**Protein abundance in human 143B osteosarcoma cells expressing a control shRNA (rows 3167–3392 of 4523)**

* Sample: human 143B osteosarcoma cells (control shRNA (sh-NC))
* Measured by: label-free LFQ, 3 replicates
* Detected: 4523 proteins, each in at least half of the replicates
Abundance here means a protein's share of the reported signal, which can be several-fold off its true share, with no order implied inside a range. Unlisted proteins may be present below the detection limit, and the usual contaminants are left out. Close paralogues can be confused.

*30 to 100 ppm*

| symbol | protein name |
| --- | --- |
| ARHGEF7 | Rho guanine nucleotide exchange factor 7 |
| ATAD1 | Outer mitochondrial transmembrane helix translocase |
| CHMP7 | Charged multivesicular body protein 7 |
| CWC27 | Spliceosome-associated protein CWC27 homolog |
| DIS3L2 | DIS3-like exonuclease 2 |
| DUSP3 | Dual specificity protein phosphatase 3 |
| ETS1 | Protein C-ets-1 |
| GNL2 | Nucleolar GTP-binding protein 2 |
| GTF2B | Transcription initiation factor IIB |
| GTF3C5 | General transcription factor 3C polypeptide 5 |
| HERC4 | Probable E3 ubiquitin-protein ligase HERC4 |
| INTS7 | Integrator complex subunit 7 |
| MAD1L1 | Mitotic spindle assembly checkpoint protein MAD1 |
| MIA2 | Melanoma inhibitory activity protein 2 |
| PPFIBP1 | Liprin-beta-1 |
| PRRC1 | Protein PRRC1 |
| RICTOR | Rapamycin-insensitive companion of mTOR |
| SETD7 | Histone-lysine N-methyltransferase SETD7 |
| SLC25A32 | Solute carrier family 25 member 32 |
| SPECC1 | Cytospin-B |
| TAF6 | Transcription initiation factor TFIID subunit 6 |
| TBC1D23 | TBC1 domain family member 23 |
| TRUB1 | Pseudouridylate synthase TRUB1 |
| VAC14 | Protein VAC14 homolog |
| VRK2 | Serine/threonine-protein kinase VRK2 |

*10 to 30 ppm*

| symbol | protein |
| --- | --- |
| ADAR | Double-stranded RNA-specific adenosine deaminase |
| ADPRS | ADP-ribosylhydrolase ARH3 |
| AGK | Acylglycerol kinase, mitochondrial |
| AGO2 | Protein argonaute-2 |
| AGPAT1 | 1-acyl-sn-glycerol-3-phosphate acyltransferase alpha |
| ANLN | Anillin |
| APOBEC3G | DNA dC->dU-editing enzyme APOBEC-3G |
| ARAP1 | Arf-GAP with Rho-GAP domain, ANK repeat and PH domain-containing protein 1 |
| ARIH1 | E3 ubiquitin-protein ligase ARIH1 |
| ARMCX3 | Armadillo repeat-containing X-linked protein 3 |
| ASB1 | Ankyrin repeat and SOCS box protein 1 |
| ATP6V1F | V-type proton ATPase subunit F |
| AURKB | Aurora kinase B |
| AXL | Tyrosine-protein kinase receptor UFO |
| BABAM2 | BRISC and BRCA1-A complex member 2 |
| BIRC6 | Dual E2 ubiquitin-conjugating enzyme/E3 ubiquitin-protein ligase BIRC6 |
| BOLA1 | BolA-like protein 1 |
| BOLA3 | BolA-like protein 3 |
| BRD2 | Bromodomain-containing protein 2 |
| CADM1 | Cell adhesion molecule 1 |
| CAMK4 | Calcium/calmodulin-dependent protein kinase type IV |
| CAMSAP1 | Calmodulin-regulated spectrin-associated protein 1 |
| CBL | E3 ubiquitin-protein ligase CBL |
| CCDC134 | Coiled-coil domain-containing protein 134 |
| CCDC137 | Coiled-coil domain-containing protein 137 |
| CDC20 | Cell division cycle protein 20 homolog |
| CDC42EP1 | Cdc42 effector protein 1 |
| CEMIP2 | Cell surface hyaluronidase CEMIP2 |
| CFAP298 | Cilia- and flagella-associated protein 298 |
| CHD3 | Chromodomain-helicase-DNA-binding protein 3 |
| CIT | Citron Rho-interacting kinase |
| CNOT6/CNOT6L | CCR4-NOT transcription complex subunit 6 |
| COG7 | Conserved oligomeric Golgi complex subunit 7 |
| COX15 | Heme A synthase COX15 |
| CPPED1 | Serine/threonine-protein phosphatase CPPED1 |
| CTSZ | Cathepsin Z |
| CUL5 | Cullin-5 |
| CUL7 | Cullin-7 |
| CUTA | Protein CutA |
| CUX1 |  |
| DCAF7 | DDB1- and CUL4-associated factor 7 |
| DCTN4 | Dynactin subunit 4 |
| DERA | Deoxyribose-phosphate aldolase |
| DHX16 | Pre-mRNA-splicing factor ATP-dependent RNA helicase DHX16 |
| DHX32 | Putative pre-mRNA-splicing factor ATP-dependent RNA helicase DHX32 |
| DHX37 | Probable ATP-dependent RNA helicase DHX37 |
| DIP2B | Disco-interacting protein 2 homolog B |
| DLGAP5 | Disks large-associated protein 5 |
| DNAAF10 | Dynein axonemal assembly factor 10 |
| DNAJB1 | DnaJ homolog subfamily B member 1 |
| DNAJC5 | DnaJ homolog subfamily C member 5 |
| DOCK1 | Dedicator of cytokinesis protein 1 |
| EARS2 | Nondiscriminating glutamyl-tRNA synthetase EARS2, mitochondrial |
| EEFSEC | Selenocysteine-specific elongation factor |
| ERLEC1 | Endoplasmic reticulum lectin 1 |
| FADS1 | Acyl-CoA (8-3)-desaturase |
| FBXO30 | F-box only protein 30 |
| FDFT1 | Squalene synthase |
| FDX1 | Adrenodoxin, mitochondrial |
| FKBP15 | FK506-binding protein 15 |
| FN3KRP | Ketosamine-3-kinase |
| GADD45GIP1 | Large ribosomal subunit protein mL64 |
| GATD1 | Glutamine amidotransferase-like class 1 domain-containing protein 1 |
| GPRC5A | Retinoic acid-induced protein 3 |
| GTF2E2 | Transcription initiation factor IIE subunit beta |
| GTPBP10 | GTP-binding protein 10 |
| HIRIP3 | HIRA-interacting protein 3 |
| HMG20A | High mobility group protein 20A |
| ICAM1 | Intercellular adhesion molecule 1 |
| IFIT5 | Interferon-induced protein with tetratricopeptide repeats 5 |
| IFRD2 | Interferon-related developmental regulator 2 |
| INTS1 | Integrator complex subunit 1 |
| INTS10 | Integrator complex subunit 10 |
| INTS14 | Integrator complex subunit 14 |
| INTS4 | Integrator complex subunit 4 |
| IWS1 | Protein IWS1 homolog |
| JUN | Transcription factor Jun |
| KAT7 | Histone acetyltransferase KAT7 |
| KIAA1143 | Uncharacterized protein KIAA1143 |
| KIAA1671 | Uncharacterized protein KIAA1671 |
| KIF15 | Kinesin-like protein KIF15 |
| KIF21A | Kinesin-like protein KIF21A |
| KLC2 | Kinesin light chain 2 |
| KMT2A | Histone-lysine N-methyltransferase 2A |
| KNOP1 | Lysine-rich nucleolar protein 1 |
| L3HYPDH | Trans-3-hydroxy-L-proline dehydratase |
| LARP7 | La-related protein 7 |
| LCMT2 | tRNA wybutosine-synthesizing protein 4 |
| LENG8 | Leukocyte receptor cluster member 8 |
| LLGL1 | Lethal(2) giant larvae protein homolog 1 |
| LRCH3 | DISP complex protein LRCH3 |
| LRRC1 | Leucine-rich repeat-containing protein 1 |
| LRRC8C | Volume-regulated anion channel subunit LRRC8C |
| LTN1 | E3 ubiquitin-protein ligase listerin |
| LYRM2 | LYR motif-containing protein 2 |
| MAN2A1 | Alpha-mannosidase 2 |
| MAP2K4 | Dual specificity mitogen-activated protein kinase kinase 4 |
| MED14 | Mediator of RNA polymerase II transcription subunit 14 |
| MED27 | Mediator of RNA polymerase II transcription subunit 27 |
| MFF | Mitochondrial fission factor |
| MGLL | Monoglyceride lipase |
| MICU1 | Calcium uptake protein 1, mitochondrial |
| MIOS | GATOR2 complex protein MIOS |
| MNAT1 | CDK-activating kinase assembly factor MAT1 |
| MOB3A | MOB kinase activator 3A |
| MRI1 | Methylthioribose-1-phosphate isomerase |
| MRPL23 | Large ribosomal subunit protein uL23m |
| MRPL40 | Large ribosomal subunit protein mL40 |
| MRPL47 | Large ribosomal subunit protein uL29m |
| MRPL51 | Large ribosomal subunit protein mL51 |
| MRPS11 | Small ribosomal subunit protein uS11m |
| MTHFS | 5-formyltetrahydrofolate cyclo-ligase |
| MTRR | Methionine synthase reductase |
| NCOR1 | Nuclear receptor corepressor 1 |
| NCOR2 | Nuclear receptor corepressor 2 |
| NFKB2 | Nuclear factor NF-kappa-B p100 subunit |
| NRM | Nurim |
| NT5DC1 | 5'-nucleotidase domain-containing protein 1 |
| NT5DC3 | 5'-nucleotidase domain-containing protein 3 |
| NUDT2 | Bis(5'-nucleosyl)-tetraphosphatase [asymmetrical] |
| P3H4 | Endoplasmic reticulum protein SC65 |
| PALS1 | Protein PALS1 |
| PARD3 | Partitioning defective 3 homolog |
| PARG | Poly(ADP-ribose) glycohydrolase |
| PCF11 | Pre-mRNA cleavage complex 2 protein Pcf11 |
| PDXP | Chronophin |
| PIGK | GPI-anchor transamidase |
| PIGS | GPI-anchor transamidase component PIGS |
| PITHD1 | PITH domain-containing protein 1 |
| PML | Protein PML |
| POLR1B | DNA-directed RNA polymerase I subunit RPA2 |
| POLR1F | DNA-directed RNA polymerase I subunit RPA43 |
| POLR2D | DNA-directed RNA polymerase II subunit RPB4 |
| POLRMT | DNA-directed RNA polymerase, mitochondrial |
| PPP1R21 | Protein phosphatase 1 regulatory subunit 21 |
| PPP1R9B | Neurabin-2 |
| PPP3R1 | Calcineurin subunit B type 1 |
| PSMD9 | 26S proteasome non-ATPase regulatory subunit 9 |
| QRSL1 | Glutamyl-tRNA(Gln) amidotransferase subunit A, mitochondrial |
| RAD1 | Cell cycle checkpoint protein RAD1 |
| RANBP9 | Ran-binding protein 9 |
| RASA1 | Ras GTPase-activating protein 1 |
| RBBP9 | Serine hydrolase RBBP9 |
| RBM12B | RNA-binding protein 12B |
| RBM15 | RNA-binding protein 15 |
| RBM15B | Putative RNA-binding protein 15B |
| RBM34 | RNA-binding protein 34 |
| RBM5 | RNA-binding protein 5 |
| RDH13 | Retinol dehydrogenase 13 |
| RNASEH2B | Ribonuclease H2 subunit B |
| RNF214 | RING finger protein 214 |
| RPRD2 | Regulation of nuclear pre-mRNA domain-containing protein 2 |
| RRP36 | Ribosomal RNA processing protein 36 homolog |
| RSU1 | Ras suppressor protein 1 |
| SAP130 | Histone deacetylase complex subunit SAP130 |
| SCARB2 | Lysosome membrane protein 2 |
| SELENOF | Selenoprotein F |
| SERINC1 | Serine incorporator 1 |
| SH3PXD2B | SH3 and PX domain-containing protein 2B |
| SLC1A4 | Neutral amino acid transporter A |
| SLC7A1 | High affinity cationic amino acid transporter 1 |
| SNX18 | Sorting nexin-18 |
| SNX3 | Sorting nexin-3 |
| SOD2 | Superoxide dismutase [Mn], mitochondrial |
| SORBS2 | Sorbin and SH3 domain-containing protein 2 |
| SOWAHC | Ankyrin repeat domain-containing protein SOWAHC |
| SPAG7 | Sperm-associated antigen 7 |
| SPECC1L | Cytospin-A |
| STK24 | Serine/threonine-protein kinase 24 |
| STK38 | Serine/threonine-protein kinase 38 |
| STXBP2 | Syntaxin-binding protein 2 |
| STXBP3 | Syntaxin-binding protein 3 |
| SYNE3 | Nesprin-3 |
| SYNM | Synemin |
| TAF2 | Transcription initiation factor TFIID subunit 2 |
| TCEAL4 | Transcription elongation factor A protein-like 4 |
| TM9SF1 | Transmembrane 9 superfamily member 1 |
| TMEM263 | Transmembrane protein 263 |
| TNFRSF10B | Tumor necrosis factor receptor superfamily member 10B |
| TP53I3 | Quinone oxidoreductase PIG3 |
| TRIO | Triple functional domain protein |
| TRMT1L | tRNA (guanine(27)-N(2))-dimethyltransferase |
| TRPA1 | Transient receptor potential cation channel subfamily A member 1 |
| TTI1 | TELO2-interacting protein 1 homolog |
| UBE2H | Ubiquitin-conjugating enzyme E2 H |
| UPF2 | Regulator of nonsense transcripts 2 |
| VPS11 | Vacuolar protein sorting-associated protein 11 homolog |
| VPS33B | Vacuolar protein sorting-associated protein 33B |
| VPS4A | Vacuolar protein sorting-associated protein 4A |
| WBP4 | WW domain-binding protein 4 |
| WDR44 | WD repeat-containing protein 44 |
| WDR48 | WD repeat-containing protein 48 |
| WDR55 | WD repeat-containing protein 55 |
| WDR70 | WD repeat-containing protein 70 |
| XIAP | E3 ubiquitin-protein ligase XIAP |
| XRN1 | 5'-3' exoribonuclease 1 |
| YTHDF3 | YTH domain-containing family protein 3 |
| ZFAND1 | AN1-type zinc finger protein 1 |
| ZMYND8 | MYND-type zinc finger-containing chromatin reader ZMYND8 |
| ZNF280C | Zinc finger protein 280C |
| ZNF512B | Zinc finger protein 512B |